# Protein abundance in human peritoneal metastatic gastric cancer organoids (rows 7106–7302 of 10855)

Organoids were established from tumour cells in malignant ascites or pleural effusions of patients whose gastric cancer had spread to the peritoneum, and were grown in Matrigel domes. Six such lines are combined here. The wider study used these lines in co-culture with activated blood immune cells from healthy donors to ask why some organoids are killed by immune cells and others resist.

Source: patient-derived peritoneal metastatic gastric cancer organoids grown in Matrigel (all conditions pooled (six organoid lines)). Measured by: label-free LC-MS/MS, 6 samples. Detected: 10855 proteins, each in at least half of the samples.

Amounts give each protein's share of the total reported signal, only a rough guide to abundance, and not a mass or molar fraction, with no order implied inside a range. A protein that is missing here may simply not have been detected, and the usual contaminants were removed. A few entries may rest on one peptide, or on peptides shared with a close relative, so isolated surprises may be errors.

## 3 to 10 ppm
Mth938 domain-containing protein (AAMDC) [Q9H7C9]; ATP-binding cassette sub-family C member 10 (ABCC10) [Q5T3U5]; Acetylcholinesterase (ACHE) [P22303]; A disintegrin and metalloproteinase with thrombospondin motifs 19 (ADAMTS19) [Q8TE59]; AFG1-like ATPase (AFG1L) [Q8WV93]; Retinal dehydrogenase 2 (ALDH1A2) [O94788]; Activating molecule in BECN1-regulated autophagy protein 1 (AMBRA1) [Q9C0C7]; Adenine nucleotide translocase lysine N-methyltransferase (ANTKMT) [Q9BQD7]; AP-4 complex subunit sigma-1 (AP4S1) [Q9Y587]; Rho GDP-dissociation inhibitor 2 (ARHGDIB) [P52566]; Rho guanine nucleotide exchange factor 40 (ARHGEF40) [Q8TER5]; Cyclic AMP-dependent transcription factor ATF-2 (ATF2) [P15336]; Autophagy-related protein 2 homolog B (ATG2B) [Q96BY7]; Axin-1 (AXIN1) [O15169]; Tyrosine-protein kinase receptor UFO (AXL) [P30530]; UDP-GlcNAc:betaGal beta-1,3-N-acetylglucosaminyltransferase 7 (B3GNT7) [Q8NFL0]; Breast cancer anti-estrogen resistance protein 3 (BCAR3) [O75815].
Biogenesis of lysosome-related organelles complex 1 subunit 4 (BLOC1S4) [Q9NUP1]; UPF0729 protein C18orf32 (C18orf32) [Q8TCD1]; Uncharacterized protein C1orf122 (C1orf122) [Q6ZSJ8]; Uncharacterized protein C1orf50 (C1orf50) [Q9BV19]; C2 domain-containing protein 2 (C2CD2) [Q9Y426]; UPF0462 protein C4orf33 (C4orf33) [Q8N1A6]; Uncharacterized protein C6orf141 (C6orf141) [Q5SZD1]; Carbonic anhydrase 5B, mitochondrial (CA5B) [Q9Y2D0]; Caspase-9 (CASP9) [P55211]; Coiled-coil domain-containing protein 15 (CCDC15) [Q0P6D6]; CCN family member 2 (CCN2) [P29279]; Centrosomal AT-AC splicing factor (CENATAC) [Q86UT8]; Centrosomal protein of 44 kDa (CEP44) [Q9C0F1]; Protein Churchill (CHURC1) [Q8WUH1]; Dual specificity protein kinase CLK1 (CLK1) [P49759]; Contactin-associated protein-like 4 (CNTNAP4) [Q9C0A0]; Cytochrome c oxidase assembly factor 5 (COA5) [Q86WW8].
Collagen alpha-1(X) chain (COL10A1) [Q03692]; Collagen alpha-1(XXVIII) chain (COL28A1) [Q2UY09]; Cyclic AMP-responsive element-binding protein 3-like protein 1 (CREB3L1) [Q96BA8]; Cullin-7 (CUL7) [Q14999]; Growth-regulated alpha protein (CXCL1) [P09341]; NADPH oxidase 2 (CYBB) [P04839]; DDB1- and CUL4-associated factor 16 (DCAF16) [Q9NXF7]; m7GpppN-mRNA hydrolase (DCP2) [Q8IU60]; ATP-dependent RNA helicase DHX58 (DHX58) [Q96C10]; DnaJ homolog subfamily C member 14 (DNAJC14) [Q6Y2X3]; Ribonuclease 3 (DROSHA) [Q9NRR4]; Dual oxidase 2 (DUOX2) [Q9NRD8]; EPM2A-interacting protein 1 (EPM2AIP1) [Q7L775]; ETS domain-containing transcription factor ERF (ERF) [P50548]; ETS translocation variant 3 (ETV3) [P41162]; Histone-lysine N-methyltransferase EZH1 (EZH1) [Q92800]; Coagulation factor IX (F9) [P00740].
Constitutive coactivator of PPAR-gamma-like protein 2 (FAM120C) [Q9NX05]; Protein FAM3B (FAM3B) [P58499]; Fanconi anemia group M protein (FANCM) [Q8IYD8]; Probable fibrosin-1 (FBRS) [Q9HAH7]; Fibrosin-1-like protein (FBRSL1) [Q9HCM7]; IgGFc-binding protein (FCGBP) [Q9Y6R7]; Formin-binding protein 1 (FNBP1) [Q96RU3]; Hepatocyte nuclear factor 3-beta (FOXA2) [Q9Y261]; Forkhead box protein E3 (FOXE3) [Q13461]; Glucose-induced degradation protein 8 homolog (GID8) [Q9NWU2]; Glycerol kinase 5 (GK5) [Q6ZS86]; Glycerol-3-phosphate acyltransferase 1, mitochondrial (GPAM) [Q9HCL2]; GRAM domain-containing protein 2B (GRAMD2B) [Q96HH9]; Glutathione S-transferase A2 (GSTA2) [P09210]; HAUS augmin-like complex subunit 1 (HAUS1) [Q96CS2]; Histone deacetylase 8 (HDAC8) [Q9BY41]; Hyccin 2 (HYCC2) [Q8IXS8].
Intraflagellar transport protein 140 homolog (IFT140) [Q96RY7]; Insulin receptor substrate 1 (IRS1) [P35568]; Insulin receptor substrate 2 (IRS2) [Q9Y4H2]; Inositol 1,4,5-trisphosphate-gated calcium channel ITPR1 (ITPR1) [Q14643]; Bifunctional peptidase and (3S)-lysyl hydroxylase JMJD7 (JMJD7) [P0C870]; Ketohexokinase (KHK) [P50053]; Kinesin-like protein KIF1A (KIF1A) [Q12756]; Krueppel-like factor 4 (KLF4) [O43474]; Lysosomal-associated transmembrane protein 4A (LAPTM4A) [Q15012]; Protein lin-54 homolog (LIN54) [Q6MZP7]; Lysyl oxidase homolog 3 (LOXL3) [P58215]; Lipoprotein lipase (LPL) [P06858]; Leucine-rich alpha-2-glycoprotein (LRG1) [P02750]; Ligand-dependent nuclear receptor-interacting factor 1 (LRIF1) [Q5T3J3]; Leucine-zipper-like transcriptional regulator 1 (LZTR1) [Q8N653]; Serine/threonine-protein kinase MAK (MAK) [P20794]; Acyl-coenzyme A thioesterase MBLAC2 (MBLAC2) [Q68D91].
Induced myeloid leukemia cell differentiation protein Mcl-1 (MCL1) [Q07820]; Protein MCM10 homolog (MCM10) [Q7L590]; Microspherule protein 1 (MCRS1) [Q96EZ8]; Multiple C2 and transmembrane domain-containing protein 2 (MCTP2) [Q6DN12]; Magnesium-dependent phosphatase 1 (MDP1) [Q86V88]; NADP-dependent malic enzyme, mitochondrial (ME3) [Q16798]; RNA-binding protein MEX3D (MEX3D) [Q86XN8]; Mitoguardin 1 (MIGA1) [Q8NAN2]; Mis18-binding protein 1 (MIS18BP1) [Q6P0N0]; Uncharacterized protein MISP3 (MISP3) [Q96FF7]; E3 ubiquitin-protein ligase makorin-1 (MKRN1) [Q9UHC7]; MLX-interacting protein (MLXIP) [Q9HAP2]; Macrophage mannose receptor 1 (MRC1) [P22897]; Protein MROH8 (MROH8) [Q9H579]; Magnesium transporter MRS2 homolog, mitochondrial (MRS2) [Q9HD23]; Metal-response element-binding transcription factor 2 (MTF2) [Q9Y483]; Myotubularin-related protein 12 (MTMR12) [Q9C0I1].
Mucin-16 (MUC16) [Q8WXI7]; N-acylneuraminate-9-phosphatase (NANP) [Q8TBE9]; Napsin-A (NAPSA) [O96009]; Nuclear prelamin A recognition factor (NARF) [Q9UHQ1]; Condensin-2 complex subunit H2 (NCAPH2) [Q6IBW4]; NADPH-dependent diflavin oxidoreductase 1 (NDOR1) [Q9UHB4]; NHS-like protein 1 (NHSL1) [Q5SYE7]; Nischarin (NISCH) [Q9Y2I1]; Neurogenic locus notch homolog protein 2 (NOTCH2) [Q04721]; COUP transcription factor 2 (NR2F2) [P24468]; NMDA receptor synaptonuclear signaling and neuronal migration factor (NSMF) [Q6X4W1]; Uridine diphosphate glucose pyrophosphatase NUDT14 (NUDT14) [O95848]; Out at first protein homolog (OAF) [Q86UD1]; Oxysterol-binding protein-related protein 5 (OSBPL5) [Q9H0X9]; Polycomb group RING finger protein 1 (PCGF1) [Q9BSM1]; cGMP-specific 3',5'-cyclic phosphodiesterase (PDE5A) [O76074]; Peroxisome assembly protein 26 (PEX26) [Q7Z412].
Profilin-3 (PFN3) [P60673]; PHD finger protein 1 (PHF1) [O43189]; Phosphatidylinositol N-acetylglucosaminyltransferase subunit H (PIGH) [Q14442]; Urokinase plasminogen activator surface receptor (PLAUR) [Q03405]; Phospholipase D2 (PLD2) [O14939]; Plexin-B3 (PLXNB3) [Q9ULL4]; POC1 centriolar protein homolog B (POC1B) [Q8TC44]; DNA polymerase epsilon subunit 2 (POLE2) [P56282]; DNA-directed RNA polymerase III subunit RPC7 (POLR3G) [O15318]; Protection of telomeres protein 1 (POT1) [Q9NUX5]; Phosphopantothenoylcysteine decarboxylase (PPCDC) [Q96CD2]; Protein phosphatase 1 regulatory subunit 35 (PPP1R35) [Q8TAP8]; Neurabin-1 (PPP1R9A) [Q9ULJ8]; Serine/threonine-protein phosphatase 2B catalytic subunit beta isoform (PPP3CB) [P16298]; PRELI domain-containing protein 1, mitochondrial (PRELID1) [Q9Y255]; Inactive tyrosine-protein kinase 7 (PTK7) [Q13308]; Pyridine nucleotide-disulfide oxidoreductase domain-containing protein 1 (PYROXD1) [Q8WU10].
Ras-related C3 botulinum toxin substrate 3 (RAC3) [P60763]; Ras association domain-containing protein 6 (RASSF6) [Q6ZTQ3]; RBBP8 N-terminal-like protein (RBBP8NL) [Q8NC74]; Recombining binding protein suppressor of hairless (RBPJ) [Q06330]; Refilin-A (RFLNA) [Q6ZTI6]; Serine/Arginine-related protein 53 (RSRC1) [Q96IZ7]; AP-4 complex accessory subunit RUSC1 (RUSC1) [Q9BVN2]; Protein S100-A2 (S100A2) [P29034]; Protein Smaug homolog 2 (SAMD4B) [Q5PRF9]; Protein salvador homolog 1 (SAV1) [Q9H4B6]; Sterol regulatory element-binding protein cleavage-activating protein (SCAP) [Q12770]; Secernin-3 (SCRN3) [Q0VDG4]; Serine dehydratase-like (SDSL) [Q96GA7]; Secreted and transmembrane protein 1 (SECTM1) [Q8WVN6]; O-phosphoseryl-tRNA(Sec) selenium transferase (SEPSECS) [Q9HD40]; Serine/threonine-protein kinase Sgk2 (SGK2) [Q9HBY8]; Protein Shroom1 (SHROOM1) [Q2M3G4].
Solute carrier family 12 member 6 (SLC12A6) [Q9UHW9]; Thiamine transporter 2 (SLC19A3) [Q9BZV2]; Solute carrier family 22 member 3 (SLC22A3) [O75751]; Cystine/glutamate transporter (SLC7A11) [Q9UPY5]; Sodium/hydrogen exchanger 7 (SLC9A7) [Q96T83]; Mothers against decapentaplegic homolog 1 (SMAD1) [Q15797]; SWI/SNF-related matrix-associated actin-dependent regulator of chromatin subfamily A member 1 (SMARCA1) [P28370]; Sphingomyelin phosphodiesterase 3 (SMPD3) [Q9NY59]; Sorting nexin-33 (SNX33) [Q8WV41]; Spartin (SPART) [Q8N0X7]; Kinetochore protein Spc24 (SPC24) [Q8NBT2]; Sphingosine kinase 2 (SPHK2) [Q9NRA0]; Alpha-N-acetylgalactosaminide alpha-2,6-sialyltransferase 1 (ST6GALNAC1) [Q9NSC7]; SCL-interrupting locus protein (STIL) [Q15468]; Syntaxin-binding protein 6 (STXBP6) [Q8NFX7]; Small ubiquitin-related modifier 3 (SUMO3) [P55854]; STAGA complex 65 subunit gamma (SUPT7L) [O94864].
Transcriptional adapter 3 (TADA3) [O75528]; Teneurin-4 (TENM4) [Q6N022]; Transcription factor Dp-1 (TFDP1) [Q14186]; Tolloid-like protein 1 (TLL1) [O43897]; Transmembrane 4 L6 family member 5 (TM4SF5) [O14894]; Transmembrane and coiled-coil domain protein 3 (TMCC3) [Q9ULS5]; Transmembrane protein 151A (TMEM151A) [Q8N4L1]; Tumor necrosis factor receptor superfamily member 6B (TNFRSF6B) [O95407]; Activated CDC42 kinase 1 (TNK2) [Q07912]; TNF receptor-associated factor 4 (TRAF4) [Q9BUZ4]; Thyrotropin-releasing hormone-degrading ectoenzyme (TRHDE) [Q9UKU6]; tRNA selenocysteine 1-associated protein 1 (TRNAU1AP) [Q9NX07]; tRNA 2'-phosphotransferase 1 (TRPT1) [Q86TN4]; Tetratricopeptide repeat protein 9A (TTC9) [Q92623]; Tubby-related protein 3 (TULP3) [O75386]; NEDD8-conjugating enzyme UBE2F (UBE2F) [Q969M7]; UDP-glucuronosyltransferase 1A4 (UGT1A4) [P22310].
Regulator of nonsense transcripts 3A (UPF3A) [Q9H1J1]; Protein VCF1 (VCF1) [Q969W3]; von Hippel-Lindau disease tumor suppressor (VHL) [P40337]; V-set and immunoglobulin domain-containing protein 10 (VSIG10) [Q8N0Z9]; WD repeat-containing protein 7 (WDR7) [Q9Y4E6]; Endoribonuclease YbeY (YBEY) [P58557]; Zinc finger CCCH domain-containing protein 8 (ZC3H8) [Q8N5P1]; Zinc finger protein 524 (ZNF524) [Q96C55]; Zinc finger protein 770 (ZNF770) [Q6IQ21]; Box C/D snoRNA protein 1 (ZNHIT6) [Q9NWK9].